BT_4303 (Glycogen debranching enzyme-related protein (4-alpha-glucanotransferase)) in Bacteroides thetaiotaomicron

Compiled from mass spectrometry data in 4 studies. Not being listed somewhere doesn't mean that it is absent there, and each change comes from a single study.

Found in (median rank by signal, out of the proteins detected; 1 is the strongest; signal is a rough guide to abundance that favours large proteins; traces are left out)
- cultured cells  #440 of 1900 (4 studies, 280 to 870)
- cultured cells (Bacteroides thetaiotaomicron with Agathobacter rectalis)  #470 of 2000 (1 study)

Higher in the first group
- egg-white protein vs glucose as sole carbon source [Bacteroides thetaiotaomicron VPI-5482 cultures in minimal medium]: 3.2× (n=3)
- mucin vs glucose as sole carbon source [Bacteroides thetaiotaomicron VPI-5482 cultures in minimal medium]: 3.6× (n=3)
- soy protein vs glucose as sole carbon source [Bacteroides thetaiotaomicron VPI-5482 cultures in minimal medium]: 3.1× (n=3)
- yeast protein vs glucose as sole carbon source [Bacteroides thetaiotaomicron VPI-5482 cultures in minimal medium]: 2.9× (n=3)